# API5 (Apoptosis inhibitor 5), Chlorocebus sabaeus

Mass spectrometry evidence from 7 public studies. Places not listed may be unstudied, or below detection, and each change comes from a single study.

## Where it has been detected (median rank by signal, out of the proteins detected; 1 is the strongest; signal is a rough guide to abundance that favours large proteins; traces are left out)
  COS-7 cells  no. 220 of 7900 (1 study)
  Vero E6 cells (Chlorocebus sabaeus with Severe acute respiratory syndrome coronavirus 2)  no. 460 of 2900 (6 studies, 390 to 570)
  Vero E6 cells  no. 630 of 5100 (2 studies, 390 to 870)